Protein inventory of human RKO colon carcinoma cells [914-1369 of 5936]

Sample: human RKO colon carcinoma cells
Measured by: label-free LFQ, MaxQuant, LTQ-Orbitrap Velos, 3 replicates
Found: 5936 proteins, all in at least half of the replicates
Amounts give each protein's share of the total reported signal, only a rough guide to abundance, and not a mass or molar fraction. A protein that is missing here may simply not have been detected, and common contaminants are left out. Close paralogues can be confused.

VWA8 (von Willebrand factor A domain-containing protein 8): 280 ppm; COPS3 (COP9 signalosome complex subunit 3): 280 ppm; CEBPZ (CCAAT/enhancer-binding protein zeta): 280 ppm; GEMIN4 (Gem (Nuclear organelle) associated protein 4): 280 ppm; SH3BGRL3 (SH3 domain-binding glutamic acid-rich-like protein 3): 280 ppm; WASHC5 (WASH complex subunit 5): 280 ppm; CARM1 (Histone-arginine methyltransferase CARM1): 280 ppm; GALE (UDP-glucose 4-epimerase): 280 ppm; HSDL2 (Hydroxysteroid dehydrogenase-like protein 2): 280 ppm; ERLIN2 (Erlin-2): 280 ppm; IPO9 (Importin-9): 280 ppm; ASCC3 (Activating signal cointegrator 1 complex subunit 3): 280 ppm; SCP2 (Sterol carrier protein 2): 280 ppm; TIMM44 (Mitochondrial import inner membrane translocase subunit TIM44): 280 ppm; WDR77 (Methylosome protein WDR77): 280 ppm; RPL29 (Large ribosomal subunit protein eL29): 280 ppm.
NOP14 (Nucleolar protein 14): 280 ppm; PSMA2 (Proteasome subunit alpha type-2): 280 ppm; GAPVD1 (GTPase-activating protein and VPS9 domain-containing protein 1): 280 ppm; ATP5PO (ATP synthase peripheral stalk subunit OSCP, mitochondrial): 280 ppm; AARS2 (Alanine--tRNA ligase, mitochondrial): 280 ppm; ACAA2 (3-ketoacyl-CoA thiolase, mitochondrial): 280 ppm; AGFG1 (Arf-GAP domain and FG repeat-containing protein 1): 280 ppm; SRI (Sorcin): 280 ppm; NUP133 (Nuclear pore complex protein Nup133): 280 ppm; RAD23A (UV excision repair protein RAD23 homolog A): 280 ppm; RSL1D1 (Ribosomal L1 domain-containing protein 1): 270 ppm; COPS5 (COP9 signalosome complex subunit 5): 270 ppm; FKBP5 (Peptidyl-prolyl cis-trans isomerase FKBP5): 270 ppm; CSNK2B (Casein kinase II subunit beta): 270 ppm; TENM3 (Teneurin-3): 270 ppm; ELOC (Elongin-C): 270 ppm.
NOMO2 (BOS complex subunit NOMO2): 270 ppm; UTP23 (rRNA-processing protein UTP23 homolog): 270 ppm; RPS14 (Small ribosomal subunit protein uS11): 270 ppm; ACO1 (Cytoplasmic aconitate hydratase): 270 ppm; NUP155 (Nuclear pore complex protein Nup155): 270 ppm; UBE2M (NEDD8-conjugating enzyme Ubc12): 270 ppm; DNM1L (Dynamin-1-like protein): 270 ppm; EMG1 (Ribosomal RNA small subunit methyltransferase NEP1): 270 ppm; NDUFS1 (NADH-ubiquinone oxidoreductase 75 kDa subunit, mitochondrial): 270 ppm; UFL1 (E3 UFM1-protein ligase 1): 270 ppm; MOV10 (Helicase MOV-10): 270 ppm; CPSF1 (Cleavage and polyadenylation specificity factor subunit 1): 270 ppm; IDI1 (Isopentenyl-diphosphate Delta-isomerase 1): 270 ppm; DDX54 (ATP-dependent RNA helicase DDX54): 270 ppm; RPS16 (Small ribosomal subunit protein uS9): 270 ppm; TCOF1 (Treacle protein): 270 ppm.
MAP4 (Microtubule-associated protein 4): 270 ppm; RBM28 (RNA-binding protein 28): 270 ppm; AP2B1 (AP-2 complex subunit beta): 270 ppm; CRABP2 (Cellular retinoic acid-binding protein 2): 270 ppm; HNRNPAB (Heterogeneous nuclear ribonucleoprotein A/B): 260 ppm; MYL6 (Myosin light polypeptide 6): 260 ppm; TM9SF3 (Transmembrane 9 superfamily member 3): 260 ppm; CALU (Calumenin): 260 ppm; BAG6 (Large proline-rich protein BAG6): 260 ppm; CARS1 (Cysteine--tRNA ligase, cytoplasmic): 260 ppm; ELP1 (Elongator complex protein 1): 260 ppm; CAPRIN1 (Caprin-1): 260 ppm; SAFB (Scaffold attachment factor B1): 260 ppm; MGME1 (Mitochondrial genome maintenance exonuclease 1): 260 ppm; RALY (RNA-binding protein Raly): 260 ppm; SNRPA1 (U2 small nuclear ribonucleoprotein A'): 260 ppm.
TMED9 (Transmembrane emp24 domain-containing protein 9): 260 ppm; LONP1 (Lon protease homolog, mitochondrial): 260 ppm; PDS5B (Sister chromatid cohesion protein PDS5 homolog B): 260 ppm; UBQLN1 (Ubiquilin-1): 260 ppm; LRRC59 (Leucine-rich repeat-containing protein 59): 260 ppm; KPNA4 (Importin subunit alpha-3): 260 ppm; RFC3 (Replication factor C subunit 3): 260 ppm; ETFA (Electron transfer flavoprotein subunit alpha, mitochondrial): 260 ppm; KTN1 (Kinectin): 260 ppm; VPS13C (Intermembrane lipid transfer protein VPS13C): 260 ppm; PAPSS1 (Bifunctional 3'-phosphoadenosine 5'-phosphosulfate synthase 1): 260 ppm; PTDSS1 (Phosphatidylserine synthase 1): 260 ppm; DBN1 (Drebrin): 260 ppm; DPYSL2 (Dihydropyrimidinase-related protein 2): 260 ppm; TSTD1 (Thiosulfate:glutathione sulfurtransferase): 260 ppm; BIRC6 (Dual E2 ubiquitin-conjugating enzyme/E3 ubiquitin-protein ligase BIRC6): 260 ppm.
ACTR3 (Actin-related protein 3): 260 ppm; SF3B2 (Splicing factor 3B subunit 2): 260 ppm; RPL22 (Large ribosomal subunit protein eL22): 260 ppm; MCCC1 (Methylcrotonoyl-CoA carboxylase subunit alpha, mitochondrial): 260 ppm; RPS6 (Small ribosomal subunit protein eS6): 260 ppm; UBXN7 (UBX domain-containing protein 7): 260 ppm; NIT2 (Omega-amidase NIT2): 260 ppm; PPP6R3 (Serine/threonine-protein phosphatase 6 regulatory subunit 3): 260 ppm; SUPT6H (Transcription elongation factor SPT6): 260 ppm; CYB5R3 (NADH-cytochrome b5 reductase 3): 260 ppm; FLII (Protein flightless-1 homolog): 260 ppm; CBX5 (Chromobox protein homolog 5): 260 ppm; FTL (Ferritin light chain): 260 ppm; FAM114A2 (Protein FAM114A2): 260 ppm; THRAP3 (Thyroid hormone receptor-associated protein 3): 260 ppm; JUN (Transcription factor Jun): 250 ppm.
BCAT2 (Branched-chain-amino-acid aminotransferase, mitochondrial): 250 ppm; MAPK3 (Mitogen-activated protein kinase 3): 250 ppm; SAE1 (SUMO-activating enzyme subunit 1): 250 ppm; THOC3 (THO complex subunit 3): 250 ppm; EFL1 (Elongation factor-like GTPase 1): 250 ppm; UBE3C (Ubiquitin-protein ligase E3C): 250 ppm; MAP2K1 (Dual specificity mitogen-activated protein kinase kinase 1): 250 ppm; IGF2BP2 (Insulin-like growth factor 2 mRNA-binding protein 2): 250 ppm; ARF4 (ADP-ribosylation factor 4): 250 ppm; POLR1A (DNA-directed RNA polymerase I subunit RPA1): 250 ppm; RAB14 (Ras-related protein Rab-14): 250 ppm; NAP1L1 (Nucleosome assembly protein 1-like 1): 250 ppm; EIF4ENIF1 (Eukaryotic translation initiation factor 4E transporter): 250 ppm; NOL6 (Nucleolar protein 6): 250 ppm; CTU2 (Cytoplasmic tRNA 2-thiolation protein 2): 250 ppm; SDHA (Succinate dehydrogenase [ubiquinone] flavoprotein subunit, mitochondrial): 250 ppm.
DDX6 (Probable ATP-dependent RNA helicase DDX6): 250 ppm; AQR (RNA helicase aquarius): 250 ppm; ATP6V1H (V-type proton ATPase subunit H): 250 ppm; PABPC4 (Polyadenylate-binding protein 4): 250 ppm; TRRAP (Transformation/transcription domain-associated protein): 250 ppm; AGK (Acylglycerol kinase, mitochondrial): 250 ppm; PSME2 (Proteasome activator complex subunit 2): 250 ppm; RPS15 (Small ribosomal subunit protein uS19): 250 ppm; SPOUT1 (28S rRNA (uridine-N(3))-methyltransferase): 250 ppm; PTK2 (Focal adhesion kinase 1): 250 ppm; TRIP10 (Cdc42-interacting protein 4): 250 ppm; SPG7 (Mitochondrial inner membrane m-AAA protease component paraplegin): 250 ppm; TOM1 (Target of Myb1 membrane trafficking protein): 250 ppm; EIF5 (Eukaryotic translation initiation factor 5): 250 ppm; MRPL12 (Large ribosomal subunit protein bL12m): 250 ppm; PRMT5 (Protein arginine N-methyltransferase 5): 250 ppm.
MRPS30 (Large ribosomal subunit protein mL65): 250 ppm; HNRNPH2 (Heterogeneous nuclear ribonucleoprotein H2): 250 ppm; TPM2 (Tropomyosin beta chain): 250 ppm; TUBG1 (Tubulin gamma-1 chain): 250 ppm; MRPL44 (Large ribosomal subunit protein mL44): 240 ppm; NEDD4 (E3 ubiquitin-protein ligase NEDD4): 240 ppm; POLR3A (DNA-directed RNA polymerase III subunit RPC1): 240 ppm; FLAD1 (FAD synthase): 240 ppm; LARS2 (Leucine--tRNA ligase, mitochondrial): 240 ppm; EIF3E (Eukaryotic translation initiation factor 3 subunit E): 240 ppm; COX4I1 (Cytochrome c oxidase subunit 4 isoform 1, mitochondrial): 240 ppm; CMAS (N-acylneuraminate cytidylyltransferase): 240 ppm; SREK1 (Splicing regulatory glutamine/lysine-rich protein 1): 240 ppm; CSTF3 (Cleavage stimulation factor subunit 3): 240 ppm; CD274 (Programmed cell death 1 ligand 1): 240 ppm; ARMT1 (Damage-control phosphatase ARMT1): 240 ppm.
SOD2 (Superoxide dismutase [Mn], mitochondrial): 240 ppm; CLUH (Clustered mitochondria protein homolog): 240 ppm; NUMA1 (Nuclear mitotic apparatus protein 1): 240 ppm; MACROD1 (ADP-ribose glycohydrolase MACROD1): 240 ppm; PRRC2A (Protein PRRC2A): 240 ppm; DFFA (DNA fragmentation factor subunit alpha): 240 ppm; TPP1 (Tripeptidyl-peptidase 1): 240 ppm; UBE2D3/UBE2D2 (Ubiquitin-conjugating enzyme E2 D3): 240 ppm; DR1 (Protein Dr1): 240 ppm; TNPO2 (Transportin-2): 240 ppm; GOLT1B (Vesicle transport protein GOT1B): 240 ppm; TOR1AIP2 (Torsin-1A-interacting protein 2): 240 ppm; NOP2 (28S rRNA (cytosine(4447)-C(5))-methyltransferase): 240 ppm; SEC16A (Protein transport protein Sec16A): 240 ppm; SRP68 (Signal recognition particle subunit SRP68): 240 ppm; SUPT5H (Transcription elongation factor SPT5): 240 ppm.
APMAP (Adipocyte plasma membrane-associated protein): 240 ppm; ABHD10 (Palmitoyl-protein thioesterase ABHD10, mitochondrial): 240 ppm; EPB41L2 (Band 4.1-like protein 2): 240 ppm; CIAPIN1 (Anamorsin): 240 ppm; ARPC5L (Actin-related protein 2/3 complex subunit 5-like protein): 240 ppm; PDCD6 (Programmed cell death protein 6): 240 ppm; FERMT1 (Fermitin family homolog 1): 240 ppm; POLR1F (DNA-directed RNA polymerase I subunit RPA43): 240 ppm; SRP54 (Signal recognition particle subunit SRP54): 240 ppm; RAP1B/RAP1BL (Ras-related protein Rap-1b): 240 ppm; H1-0 (Histone H1.0): 240 ppm; PAK2 (Serine/threonine-protein kinase PAK 2): 240 ppm; WDR75 (WD repeat-containing protein 75): 230 ppm; SLC38A2 (Sodium-coupled neutral amino acid symporter 2): 230 ppm; OCIAD2 (OCIA domain-containing protein 2): 230 ppm; RPE/RPEL1 (Ribulose-phosphate 3-epimerase): 230 ppm.
PSMD14 (26S proteasome non-ATPase regulatory subunit 14): 230 ppm; RPL24 (Large ribosomal subunit protein eL24): 230 ppm; PNPO (Pyridoxine-5'-phosphate oxidase): 230 ppm; MRPS23 (Small ribosomal subunit protein mS23): 230 ppm; DDX52 (Probable ATP-dependent RNA helicase DDX52): 230 ppm; LAS1L (Ribosomal biogenesis protein LAS1L): 230 ppm; UTP18 (U3 small nucleolar RNA-associated protein 18 homolog): 230 ppm; UBE3A (Ubiquitin-protein ligase E3A): 230 ppm; MLEC (Malectin): 230 ppm; HNRNPUL1 (Heterogeneous nuclear ribonucleoprotein U-like protein 1): 230 ppm; ATL3 (Atlastin-3): 230 ppm; PFDN5 (Prefoldin subunit 5): 230 ppm; DCAF13 (DDB1- and CUL4-associated factor 13): 230 ppm; LAMB3 (Laminin subunit beta-3): 230 ppm; CTR9 (RNA polymerase-associated protein CTR9 homolog): 230 ppm; MOGS (Mannosyl-oligosaccharide glucosidase): 230 ppm.
BZW1 (eIF5-mimic protein 2): 230 ppm; SCARB2 (Lysosome membrane protein 2): 230 ppm; PITPNB (Phosphatidylinositol transfer protein beta isoform): 230 ppm; EIF2S3/EIF2S3B (Eukaryotic translation initiation factor 2 subunit 3): 230 ppm; CCDC50 (Coiled-coil domain-containing protein 50): 230 ppm; HSD17B4 (Peroxisomal multifunctional enzyme type 2): 230 ppm; ZFAND1 (AN1-type zinc finger protein 1): 230 ppm; TAGLN (Transgelin): 230 ppm; NASP (Nuclear autoantigenic sperm protein): 230 ppm; SH3GLB2 (Endophilin-B2): 230 ppm; CAPZA2 (F-actin-capping protein subunit alpha-2): 230 ppm; RPS24 (Small ribosomal subunit protein eS24): 230 ppm; DHCR24 (Delta(24)-sterol reductase): 230 ppm; AK4 (Adenylate kinase 4, mitochondrial): 230 ppm; TSFM (Elongation factor Ts, mitochondrial): 230 ppm; RRM1 (Ribonucleoside-diphosphate reductase large subunit): 230 ppm.
GNB1 (Guanine nucleotide-binding protein G(I)/G(S)/G(T) subunit beta-1): 230 ppm; FHL2 (Four and a half LIM domains protein 2): 230 ppm; PLS1 (Plastin-1): 230 ppm; XPNPEP1 (Xaa-Pro aminopeptidase 1): 220 ppm; RPS27L/RPS27 (Ribosomal protein eS27-like): 220 ppm; EEA1 (Early endosome antigen 1): 220 ppm; SAP18 (Histone deacetylase complex subunit SAP18): 220 ppm; NOC2L (Nucleolar complex protein 2 homolog): 220 ppm; IMPA1 (Inositol monophosphatase 1): 220 ppm; ARPC3 (Actin-related protein 2/3 complex subunit 3): 220 ppm; TAB1 (TGF-beta-activated kinase 1 and MAP3K7-binding protein 1): 220 ppm; PLK1 (Serine/threonine-protein kinase PLK1): 220 ppm; EIF4G2 (Eukaryotic translation initiation factor 4 gamma 2): 220 ppm; PPP5C (Serine/threonine-protein phosphatase 5): 220 ppm; KPNA1 (Importin subunit alpha-5): 220 ppm; SEC61B (Protein transport protein Sec61 subunit beta): 220 ppm.
DAPK3 (Death-associated protein kinase 3): 220 ppm; SLC25A4 (ADP/ATP translocase 1): 220 ppm; NPLOC4 (Nuclear protein localization protein 4 homolog): 220 ppm; ENTPD2 (Ectonucleoside triphosphate diphosphohydrolase 2): 220 ppm; BCAP31 (B-cell receptor-associated protein 31): 220 ppm; LRBA (Lipopolysaccharide-responsive and beige-like anchor protein): 220 ppm; PSMC3 (26S proteasome regulatory subunit 6A): 220 ppm; FDXR (NADPH:adrenodoxin oxidoreductase, mitochondrial): 220 ppm; GRWD1 (Glutamate-rich WD repeat-containing protein 1): 220 ppm; CSDE1 (Cold shock domain-containing protein E1): 220 ppm; AAR2 (Protein AAR2 homolog): 220 ppm; JMJD6 (Bifunctional arginine demethylase and lysyl-hydroxylase JMJD6): 220 ppm; LSM4 (U6 snRNA-associated Sm-like protein LSm4): 220 ppm; ARL8A (ADP-ribosylation factor-like protein 8A): 220 ppm; SLC7A2 (Cationic amino acid transporter 2): 220 ppm; PGM3 (Phosphoacetylglucosamine mutase): 220 ppm.
MRS2 (Magnesium transporter MRS2 homolog, mitochondrial): 220 ppm; PBDC1 (Protein PBDC1): 220 ppm; NUBP2 (Cytosolic Fe-S cluster assembly factor NUBP2): 220 ppm; MAP1S (Microtubule-associated protein 1S): 220 ppm; DBNL (Drebrin-like protein): 220 ppm; POLR3B (DNA-directed RNA polymerase III subunit RPC2): 220 ppm; ANP32E (Acidic leucine-rich nuclear phosphoprotein 32 family member E): 220 ppm; NSUN5 (28S rRNA (cytosine-C(5))-methyltransferase): 220 ppm; LSM2 (U6 snRNA-associated Sm-like protein LSm2): 220 ppm; MPST (3-mercaptopyruvate sulfurtransferase): 220 ppm; GNAS (Guanine nucleotide-binding protein G(s) subunit alpha isoforms XLas): 220 ppm; ZNF207 (BUB3-interacting and GLEBS motif-containing protein ZNF207): 220 ppm; AARSD1 (Alanyl-tRNA editing protein Aarsd1): 220 ppm; RCN1 (Reticulocalbin-1): 220 ppm; USP10 (Ubiquitin carboxyl-terminal hydrolase 10): 220 ppm; CELF1 (CUGBP Elav-like family member 1): 220 ppm.
PAIP1 (Polyadenylate-binding protein-interacting protein 1): 220 ppm; FHOD1 (FH1/FH2 domain-containing protein 1): 220 ppm; DRAP1 (Dr1-associated corepressor): 210 ppm; CDK2 (Cyclin-dependent kinase 2): 210 ppm; PDCD6IP (Programmed cell death 6-interacting protein): 210 ppm; UGT8 (2-hydroxyacylsphingosine 1-beta-galactosyltransferase): 210 ppm; CCNH (Cyclin-H): 210 ppm; MAPRE1 (Microtubule-associated protein RP/EB family member 1): 210 ppm; PPME1 (Protein phosphatase methylesterase 1): 210 ppm; EXOSC2 (Exosome complex component RRP4): 210 ppm; PTCD1 (Pentatricopeptide repeat-containing protein 1, mitochondrial): 210 ppm; EIF2A (Eukaryotic translation initiation factor 2A): 210 ppm; ALDH9A1 (4-trimethylaminobutyraldehyde dehydrogenase): 210 ppm; RPL7 (Large ribosomal subunit protein uL30): 210 ppm; DGUOK (Deoxyguanosine kinase, mitochondrial): 210 ppm; PCK2 (Phosphoenolpyruvate carboxykinase [GTP], mitochondrial): 210 ppm.
SEPTIN8 (Septin-8): 210 ppm; CCDC47 (PAT complex subunit CCDC47): 210 ppm; ATG3 (Ubiquitin-like-conjugating enzyme ATG3): 210 ppm; PES1 (Pescadillo homolog): 210 ppm; TUBGCP2 (Gamma-tubulin complex component 2): 210 ppm; DNAJA1 (DnaJ homolog subfamily A member 1): 210 ppm; OSBP (Oxysterol-binding protein 1): 210 ppm; PCYOX1 (Prenylcysteine oxidase 1): 210 ppm; POLE (DNA polymerase epsilon catalytic subunit A): 210 ppm; EIF3H (Eukaryotic translation initiation factor 3 subunit H): 210 ppm; HMOX2 (Heme oxygenase 2): 210 ppm; PDS5A (Sister chromatid cohesion protein PDS5 homolog A): 210 ppm; TMED7/TICAM2 (Transmembrane emp24 domain-containing protein 7): 210 ppm; CHUK (Inhibitor of nuclear factor kappa-B kinase subunit alpha): 210 ppm; FUBP1 (Far upstream element-binding protein 1): 210 ppm; CD2AP (CD2-associated protein): 210 ppm.
SCLY (Selenocysteine lyase): 210 ppm; COPZ1 (Coatomer subunit zeta-1): 210 ppm; GORASP2 (Golgi reassembly-stacking protein 2): 210 ppm; HSF1 (Heat shock factor protein 1): 210 ppm; SKIC8 (Superkiller complex protein 8): 210 ppm; ATP5PD (ATP synthase peripheral stalk subunit d, mitochondrial): 210 ppm; PDE12 (2',5'-phosphodiesterase 12): 210 ppm; ACOX1 (Peroxisomal acyl-coenzyme A oxidase 1): 210 ppm; PALS2 (Protein PALS2): 210 ppm; RHOT2 (Mitochondrial Rho GTPase 2): 210 ppm; RPL34 (Large ribosomal subunit protein eL34): 210 ppm; ACY1 (Aminoacylase-1): 210 ppm; IDH1 (Isocitrate dehydrogenase [NADP] cytoplasmic): 210 ppm; LANCL1 (Glutathione S-transferase LANCL1): 210 ppm; ACSL1 (Long-chain-fatty-acid--CoA ligase 1): 210 ppm; TUBB2A (Tubulin beta-2A chain): 210 ppm.
TXNDC17 (Thioredoxin domain-containing protein 17): 210 ppm; NIPSNAP3A (Protein NipSnap homolog 3A): 210 ppm; SF3B4 (Splicing factor 3B subunit 4): 210 ppm; SNX9 (Sorting nexin-9): 210 ppm; S100A16 (Protein S100-A16): 210 ppm; TBRG4 (FAST kinase domain-containing protein 4): 210 ppm; CDC73 (Parafibromin): 210 ppm; NUP88 (Nuclear pore complex protein Nup88): 210 ppm; SNX5 (Sorting nexin-5): 200 ppm; PSMB6 (Proteasome subunit beta type-6): 200 ppm; PTPN11 (Tyrosine-protein phosphatase non-receptor type 11): 200 ppm; RBM25 (RNA-binding protein 25): 200 ppm; RPL26 (Large ribosomal subunit protein uL24): 200 ppm; WDR11 (WD repeat-containing protein 11): 200 ppm; RAB2A (Ras-related protein Rab-2A): 200 ppm; SEC23B (Protein transport protein Sec23B): 200 ppm.
MAT2B (Methionine adenosyltransferase 2 subunit beta): 200 ppm; ACACA (Acetyl-CoA carboxylase 1): 200 ppm; PUM2 (Pumilio homolog 2): 200 ppm; SRP9 (Signal recognition particle 9 kDa protein): 200 ppm; PTGES3 (Prostaglandin E synthase 3): 200 ppm; ARPC4 (Actin-related protein 2/3 complex subunit 4): 200 ppm; COX6B1 (Cytochrome c oxidase subunit 6B1): 200 ppm; PSMD7 (26S proteasome non-ATPase regulatory subunit 7): 200 ppm; NCLN (BOS complex subunit NCLN): 200 ppm; TSNAX (Translin-associated protein X): 200 ppm; WDR26 (WD repeat-containing protein 26): 200 ppm; EHD4 (EH domain-containing protein 4): 200 ppm; SERPINB6 (Serpin B6): 200 ppm; ATPAF1 (ATP synthase mitochondrial F1 complex assembly factor 1): 200 ppm; VAPB (Vesicle-associated membrane protein-associated protein B/C): 200 ppm; PBRM1 (Protein polybromo-1): 200 ppm.
RPIA (Ribose-5-phosphate isomerase): 200 ppm; NUP160 (Nuclear pore complex protein Nup160): 200 ppm; TOMM22 (Mitochondrial import receptor subunit TOM22 homolog): 200 ppm; USP48 (Ubiquitin carboxyl-terminal hydrolase 48): 200 ppm; FAU (Ubiquitin-like FUBI-ribosomal protein eS30 fusion protein): 200 ppm; SEPTIN2 (Septin-2): 200 ppm; HDHD5 (Haloacid dehalogenase-like hydrolase domain-containing 5): 200 ppm; RRS1 (Ribosome biogenesis regulatory protein homolog): 200 ppm; PGM1 (Phosphoglucomutase-1): 200 ppm; STXBP1 (Syntaxin-binding protein 1): 200 ppm; NT5C2 (Cytosolic purine 5'-nucleotidase): 200 ppm; ISG15 (Ubiquitin-like protein ISG15): 200 ppm; ARL1 (ADP-ribosylation factor-like protein 1): 200 ppm; SRSF9 (Serine/arginine-rich splicing factor 9): 200 ppm; ANKHD1 (Ankyrin repeat and KH domain-containing protein 1): 200 ppm; OTUD4 (OTU domain-containing protein 4): 200 ppm.
TPRKB (EKC/KEOPS complex subunit TPRKB): 200 ppm; SNX2 (Sorting nexin-2): 200 ppm; MRPS5 (Small ribosomal subunit protein uS5m): 190 ppm; PFKP (ATP-dependent 6-phosphofructokinase, platelet type): 190 ppm; LIMK2 (LIM domain kinase 2): 190 ppm; ITGB1 (Integrin beta-1): 190 ppm; TIMM8A (Mitochondrial import inner membrane translocase subunit Tim8 A): 190 ppm; VAT1 (Synaptic vesicle membrane protein VAT-1 homolog): 190 ppm; HPDL (4-hydroxyphenylpyruvate dioxygenase-like protein): 190 ppm; NOP16 (Nucleolar protein 16): 190 ppm; UGP2 (UTP--glucose-1-phosphate uridylyltransferase): 190 ppm; NAP1L4 (Nucleosome assembly protein 1-like 4): 190 ppm; TMED5 (Transmembrane emp24 domain-containing protein 5): 190 ppm; LCMT1 (Leucine carboxyl methyltransferase 1): 190 ppm; LAMP2 (Lysosome-associated membrane glycoprotein 2): 190 ppm; TIGAR (Fructose-2,6-bisphosphatase TIGAR): 190 ppm.
JPT1 (Jupiter microtubule associated homolog 1): 190 ppm; CSK (Tyrosine-protein kinase CSK): 190 ppm; MTCH2 (Mitochondrial carrier homolog 2): 190 ppm; CDAN1 (Codanin-1): 190 ppm; FIP1L1 (Pre-mRNA 3'-end-processing factor FIP1): 190 ppm; NDUFA8 (NADH dehydrogenase [ubiquinone] 1 alpha subcomplex subunit 8): 190 ppm; RING1 (E3 ubiquitin-protein ligase RING1): 190 ppm; PRPF40A (Pre-mRNA-processing factor 40 homolog A): 190 ppm; GLIPR1 (Glioma pathogenesis-related protein 1): 190 ppm; RAD50 (DNA repair protein RAD50): 190 ppm; VPS35 (Vacuolar protein sorting-associated protein 35): 190 ppm; RRP1B (Ribosomal RNA processing protein 1 homolog B): 190 ppm; ERP44 (Endoplasmic reticulum resident protein 44): 190 ppm; SRPK1 (SRSF protein kinase 1): 190 ppm; HEXA (Beta-hexosaminidase subunit alpha): 190 ppm; PARP4 (Protein mono-ADP-ribosyltransferase PARP4): 190 ppm.
DIAPH1 (Protein diaphanous homolog 1): 190 ppm; ZC3H4 (Zinc finger CCCH domain-containing protein 4): 190 ppm; MED4 (Mediator of RNA polymerase II transcription subunit 4): 190 ppm; SERPINB1 (Leukocyte elastase inhibitor): 190 ppm; EHBP1L1 (EH domain-binding protein 1-like protein 1): 190 ppm; DNMT1 (DNA (cytosine-5)-methyltransferase 1): 190 ppm; CPNE3 (Copine-3): 190 ppm; MICU2 (Calcium uptake protein 2, mitochondrial): 190 ppm; UBE2I (SUMO-conjugating enzyme UBC9): 190 ppm; HCFC1 (Putative uncharacterized protein HCFC1): 190 ppm; ERLIN1 (Erlin-1): 190 ppm; ILKAP (Integrin-linked kinase-associated serine/threonine phosphatase 2C): 190 ppm; DNAJB11 (DnaJ homolog subfamily B member 11): 190 ppm; ACAD9 (Complex I assembly factor ACAD9, mitochondrial): 190 ppm; SPR (Sepiapterin reductase): 190 ppm; PSMB7 (Proteasome subunit beta type-7): 190 ppm.
RPP40 (Ribonuclease P protein subunit p40): 190 ppm; SP100 (Nuclear autoantigen Sp-100): 190 ppm; EIF2B5 (Translation initiation factor eIF2B subunit epsilon): 190 ppm; TEX10 (Testis-expressed protein 10): 190 ppm; ACTR1A (Alpha-centractin): 190 ppm; LPCAT1 (Lysophosphatidylcholine acyltransferase 1): 190 ppm; FAM120A (Constitutive coactivator of PPAR-gamma-like protein 1): 190 ppm; GFM2 (Ribosome-releasing factor 2, mitochondrial): 190 ppm; DDX10 (Probable ATP-dependent RNA helicase DDX10): 190 ppm; LACTB2 (Endoribonuclease LACTB2): 190 ppm; UBE2V1 (Ubiquitin-conjugating enzyme E2 variant 1): 190 ppm; MRPS27 (Small ribosomal subunit protein mS27): 190 ppm; NQO2 (Ribosyldihydronicotinamide dehydrogenase [quinone]): 190 ppm; THOC2 (THO complex subunit 2): 190 ppm; SLFN5 (Schlafen family member 5): 190 ppm; STAT5A (Signal transducer and activator of transcription 5A): 190 ppm.
MSH6 (DNA mismatch repair protein Msh6): 190 ppm; MED19 (Mediator of RNA polymerase II transcription subunit 19): 190 ppm; SACM1L (Phosphatidylinositol-3-phosphatase SAC1): 190 ppm; MOB4 (MOB-like protein phocein): 190 ppm; SNRPD1 (Small nuclear ribonucleoprotein Sm D1): 190 ppm; ATP6V1A (V-type proton ATPase catalytic subunit A): 190 ppm; TRMT61A (tRNA (adenine(58)-N(1))-methyltransferase catalytic subunit TRMT61A): 190 ppm; ABCF1 (ATP-binding cassette sub-family F member 1): 190 ppm; PEA15 (Astrocytic phosphoprotein PEA-15): 190 ppm; EPHA2 (Ephrin type-A receptor 2): 180 ppm; UBA3 (NEDD8-activating enzyme E1 catalytic subunit): 180 ppm; NUP98 (Nuclear pore complex protein Nup98-Nup96): 180 ppm; ABT1 (Activator of basal transcription 1): 180 ppm; NDRG3 (Protein NDRG3): 180 ppm; ATP1B3 (Sodium/potassium-transporting ATPase subunit beta-3): 180 ppm; RPS21 (Small ribosomal subunit protein eS21): 180 ppm.
PTCD3 (Small ribosomal subunit protein mS39): 180 ppm; NFKB2 (Nuclear factor NF-kappa-B p100 subunit): 180 ppm; CEP97 (Centrosomal protein of 97 kDa): 180 ppm; CPSF6 (Cleavage and polyadenylation specificity factor subunit 6): 180 ppm; USP39 (Ubiquitin carboxyl-terminal hydrolase 39): 180 ppm; PGP (Glycerol-3-phosphate phosphatase): 180 ppm; CASP4 (Caspase-4): 180 ppm; STAM (Signal transducing adapter molecule 1): 180 ppm; TRMT6 (tRNA (adenine(58)-N(1))-methyltransferase non-catalytic subunit TRM6): 180 ppm; NQO1 (NAD(P)H dehydrogenase [quinone] 1): 180 ppm; CTBP1 (C-terminal-binding protein 1): 180 ppm; ISOC2 (Isochorismatase domain-containing protein 2): 180 ppm; SAMHD1 (Deoxynucleoside triphosphate triphosphohydrolase SAMHD1): 180 ppm; GLOD4 (Glyoxalase domain-containing protein 4): 180 ppm; COPS6 (COP9 signalosome complex subunit 6): 180 ppm; ARFGEF1 (Brefeldin A-inhibited guanine nucleotide-exchange protein 1): 180 ppm.
HEXB (Beta-hexosaminidase subunit beta): 180 ppm; SCRIB (Protein scribble homolog): 180 ppm; DDRGK1 (DDRGK domain-containing protein 1): 180 ppm; LYAR (Cell growth-regulating nucleolar protein): 180 ppm; FASTKD2 (FAST kinase domain-containing protein 2, mitochondrial): 180 ppm; NAA50 (N-alpha-acetyltransferase 50): 180 ppm; SLC25A32 (Solute carrier family 25 member 32): 180 ppm; NRDC (Nardilysin): 180 ppm.